# Csnk1a1 (Casein kinase I isoform alpha) in Mus musculus (entries 1 to 162 of 325)

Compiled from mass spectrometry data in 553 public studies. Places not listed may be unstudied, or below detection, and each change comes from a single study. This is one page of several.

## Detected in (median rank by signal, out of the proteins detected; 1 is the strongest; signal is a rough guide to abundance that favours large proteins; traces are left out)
• blood myeloid cells	rank 180 of 6000 (1 study)
• paw skin	rank 510 of 6900 (2 studies, 460 to 560)
• sperm	rank 540 of 4200 (3 studies, 450 to 910)
• kidney glomerulus	rank 790 of 8800 (1 study)
• glomeruli	rank 900 of 9700 (1 study)
• colon epithelium (Mus musculus with Citrobacter rodentium)	rank 920 of 6300 (1 study)
• round spermatids	rank 910 of 6100 (2 studies, 800 to 1000)
• head	rank 920 of 5800 (1 study)
• colon (Mus musculus with Citrobacter rodentium)	rank 880 of 4700 (1 study)
• gastric epithelial cells	rank 900 of 4400 (1 study)
• intestinal epithelial cells	rank 1200 of 7300 (1 study)
• MEF cells	rank 1000 of 5100 (1 study)
• embryo	rank 1100 of 5400 (2 studies, 1000 to 1100)
• small cell lung cancer cells	rank 1100 of 5700 (1 study)
• neural stem cells	rank 1200 of 6000 (2 studies, 920 to 1500)
• large intestine	rank 1300 of 7300 (1 study)
• KPK cells	rank 970 of 3700 (1 study)
• spinal cord macrophages	rank 1500 of 8400 (1 study)
• podocytes	rank 1200 of 5500 (2 studies, 1100 to 1200)
• hematopoietic progenitor cells	rank 1300 of 6600 (1 study)
• intestinal organoids	rank 1200 of 5300 (2 studies, 900 to 1500)
• muscle-tendon junction	rank 970 of 3400 (1 study)
• testis	rank 1200 of 5500 (8 studies, middle half 1000 to 1700)
• neural retina	rank 1300 of 6200 (2 studies, 1100 to 1600)
• back skin dermis	rank 730 of 1900 (1 study)
• cornea	rank 550 of 1000 (2 studies, 480 to 620)
• ear dermis	rank 780 of 2000 (1 study)
• KP-1 cells	rank 1100 of 3600 (1 study)
• jejunum	rank 1300 of 5400 (3 studies, 1200 to 2900)
• thymus	rank 1600 of 7800 (3 studies, 1500 to 1700)
• cornea (Mus musculus with Homo sapiens)	rank 520 of 830 (1 study)
• spermatogonia	rank 1400 of 5900 (2 studies, 1300 to 1500)
• pancreatic cancer organoids	rank 1300 of 5100 (1 study)
• small intestine epithelium	rank 1200 of 4200 (2 studies, 770 to 1600)
• C2C12 cells	rank 1500 of 7200 (1 study)
• neuroblastoma tumor	rank 1700 of 8200 (2 studies, 1300 to 2000)
• anterior presomitic mesoderm	rank 1600 of 7500 (1 study)
• late 2-cell embryo	rank 1300 of 5200 (2 studies, 1300 to 1400)
• quadriceps muscle	rank 1200 of 4200 (2 studies, 420 to 2000)
• MII oocytes	rank 1400 of 5200 (3 studies, 1200 to 1600)
• stomach	rank 1700 of 7700 (3 studies, 1400 to 1800)
• primary neurons	rank 1800 of 9200 (1 study)
• cortical thymic epithelial cells	rank 1000 of 2900 (1 study)
• marginal zone B cells	rank 1400 of 4900 (1 study)
• splenic marginal zone B cells	rank 1400 of 4900 (1 study)
• ML-1 cells	rank 1600 of 7000 (1 study)
• somites	rank 1700 of 7500 (1 study)
• Hepa 1-6 cells	rank 1500 of 6100 (2 studies, 1500 to 1600)
• visceral adipose tissue	rank 1800 of 8700 (1 study)
• pancreatic epithelial cells	rank 1400 of 5400 (1 study)
• spermatocytes	rank 1600 of 7000 (1 study)
• B16-F10 cells	rank 1700 of 7400 (1 study)
• bone marrow	rank 1700 of 7600 (2 studies, 1600 to 1900)
• brain endothelial cells	rank 1500 of 5500 (3 studies, 1000 to 3100)
• late 1-cell embryo	rank 1500 of 5200 (2 studies, 1400 to 1500)
• embryo head	rank 1700 of 7400 (1 study)
• MIN6 cells	rank 1900 of 8300 (1 study)
• hepatoma cells	rank 1900 of 8600 (1 study)
• hippocampal neurons	rank 1800 of 7300 (2 studies, 1400 to 2200)
• cortical projection neurons	rank 780 of 1400 (1 study)
• pancreas	rank 1800 of 7400 (2 studies, 1700 to 1900)
• posterior presomitic mesoderm	rank 1800 of 7400 (1 study)
• tibialis anterior muscle	rank 1000 of 2400 (2 studies, 730 to 1300)
• colon epithelial cells	rank 1400 of 4700 (5 studies, 800 to 2700)
• ileum	rank 1600 of 6100 (1 study)
• subcutaneous adipose tissue	rank 2000 of 8700 (1 study)
• small intestine	rank 1600 of 6000 (2 studies, 1400 to 1900)
• fibroblasts	rank 1700 of 6400 (2 studies, 1500 to 1900)
• activated B cells	rank 1900 of 7800 (2 studies, 1700 to 2000)
• RAW264.7 cells (Mus musculus with Streptococcus suis)	rank 1100 of 2800 (1 study)
• back skin	rank 1300 of 3600 (1 study)
• CLU177 cells	rank 1400 of 4100 (1 study)
• leukemia stem cells	rank 1700 of 6100 (2 studies, 1300 to 2100)
• bone marrow inflammatory monocytes	rank 1800 of 6700 (1 study)
• proximal colon	rank 1700 of 5900 (1 study)
• T-cell blasts	rank 1400 of 4100 (1 study)
• skin	rank 1100 of 2600 (4 studies, 570 to 1700)
• thoracic aorta	rank 1900 of 7900 (1 study)
• Paneth cells (Mus musculus with Salmonella enterica)	rank 1500 of 4600 (1 study)
• lung adenocarcinoma cells	rank 1600 of 5500 (1 study)
• tendon	rank 1300 of 3600 (1 study)
• distal colon	rank 1700 of 6000 (1 study)
• cytotoxic T cells	rank 1800 of 6600 (5 studies, 1600 to 2500)
• oocytes and preimplantation embryos	rank 1200 of 2600 (1 study)
• Paneth cells	rank 1500 of 4600 (1 study)
• AML12 cells	rank 1400 of 4100 (3 studies, 1300 to 1600)
• immortalized macrophages	rank 1600 of 4900 (1 study)
• lymph node T cells	rank 1900 of 7000 (1 study)
• iKras PDAC cells	rank 1600 of 5100 (1 study)
• retinal progenitor cells	rank 1600 of 4700 (1 study)
• spleen B cells	rank 1800 of 5900 (2 studies, 1700 to 1900)
• oocytes	rank 1400 of 3600 (5 studies, 940 to 2000)
• alveolar type 2 cells	rank 1400 of 3700 (1 study)
• muscle stem cells	rank 1800 of 5900 (2 studies, 1400 to 2100)
• tenocytes	rank 1800 of 6200 (1 study)
• pancreatic cancer cells	rank 2000 of 7100 (1 study)
• CD4+ T cells	rank 1900 of 6600 (8 studies, middle half 1700 to 2400)
• gastruloids	rank 1700 of 5000 (1 study)
• aortic root	rank 1200 of 2400 (1 study)
• B cells	rank 1800 of 6000 (3 studies, 1800 to 2200)
• glomerular endothelial cells	rank 1500 of 4000 (1 study)
• spinal cord stem cell cultures	rank 1700 of 4900 (1 study)
• Th2 cells	rank 2000 of 7200 (2 studies, 1600 to 2500)
• soleus muscle	rank 1700 of 4900 (4 studies, 1500 to 2300)
• reticulocytes	rank 1100 of 2000 (1 study)
• cortical neurons	rank 1800 of 5200 (8 studies, middle half 1400 to 2100)
• spleen	rank 2000 of 6600 (11 studies, middle half 1700 to 2100)
• blastocyst	rank 1600 of 4400 (3 studies, 1600 to 2900)
• natural killer cells	rank 1700 of 4600 (1 study)
• cardiac outflow tract	rank 2000 of 6200 (1 study)
• embryonic fibroblasts	rank 1800 of 5300 (22 studies, middle half 1500 to 2100)
• NIH-3T3 cells	rank 1700 of 4900 (5 studies, 1600 to 2400)
• saliva	rank 1300 of 2700 (1 study)
• CD8+ T cells	rank 2000 of 6700 (12 studies, middle half 1700 to 2400)
• right atrium	rank 1900 of 5500 (2 studies, 1300 to 2400)
• left atrium	rank 1800 of 5300 (2 studies, 1300 to 2300)
• astrocytes	rank 2100 of 6800 (2 studies, 1100 to 3000)
• spinal cord neural stem cells	rank 1800 of 5400 (1 study)
• midbrain	rank 1800 of 5100 (1 study)
• mesangial cells	rank 1500 of 3500 (1 study)
• tail tendon	rank 1200 of 2300 (1 study)
• Neuro-2a cells	rank 2200 of 7200 (2 studies, 1700 to 2600)
• blood progenitor cells	rank 2300 of 8300 (1 study)
• dorsal root ganglion	rank 2300 of 7900 (3 studies, 2200 to 2800)
• muscle	rank 1500 of 3500 (1 study)
• lung	rank 2000 of 5800 (17 studies, middle half 1700 to 2200)
• preosteoclasts	rank 2000 of 5600 (1 study)
• cultured microglia	rank 2200 of 7000 (1 study)
• J774A.1 cells	rank 2000 of 5900 (1 study)
• colon	rank 1600 of 3700 (10 studies, middle half 1600 to 1800)
• forebrain excitatory neurons	rank 1800 of 4700 (1 study)
• cardiomyocytes	rank 2000 of 5800 (2 studies, 1800 to 2200)
• calvarial osteoblasts	rank 1900 of 4800 (1 study)
• neocortex	rank 1900 of 5100 (1 study)
• IMG microglial cells	rank 2400 of 7700 (2 studies, 2200 to 2600)
• submandibular gland	rank 1700 of 3900 (1 study)
• forepaw	rank 1600 of 3500 (1 study)
• cortical astrocytes	rank 2200 of 6500 (1 study)
• γδT17 cells	rank 2100 of 6100 (1 study)
• adipose tissue	rank 2200 of 6500 (1 study)
• cerebellum	rank 2100 of 6000 (7 studies, 1600 to 3500)
• sublingual gland	rank 1700 of 3900 (1 study)
• Pfa1 embryonic fibroblasts	rank 1400 of 2800 (1 study)
• embryonic stem cells	rank 1900 of 5000 (25 studies, middle half 1600 to 2100)
• cecum	rank 1800 of 4200 (1 study)
• pluripotent stem cells	rank 2300 of 7000 (1 study)
• BMA3.1A7 cells	rank 2100 of 5500 (1 study)
• fetal liver HSPCs	rank 1700 of 3800 (1 study)
• primary myoblasts	rank 2000 of 5000 (2 studies, 1700 to 2300)
• RAW264.7 cells	rank 2000 of 5100 (4 studies, 1100 to 2600)
• retina	rank 1900 of 4600 (8 studies, middle half 1800 to 2700)
• inhibitory forebrain neurons	rank 1700 of 3800 (1 study)
• LM3 cells	rank 2200 of 5800 (1 study)
• heart left ventricle	rank 1900 of 4600 (4 studies, 1400 to 2400)
• NSC-34 cells	rank 2300 of 6300 (1 study)
• B16 cells	rank 2200 of 5600 (1 study)
• bone marrow monocytes	rank 1900 of 4100 (1 study)
• BV-2 cells	rank 2300 of 6200 (3 studies, 2000 to 2900)
• activated CD4+ T cells	rank 2000 of 4600 (2 studies, 1200 to 2700)
• thalamus	rank 2800 of 8800 (1 study)
• hepatocytes	rank 2400 of 6600 (3 studies, 1900 to 3400)
• gastrocnemius muscle	rank 1700 of 3400 (5 studies, 730 to 2600)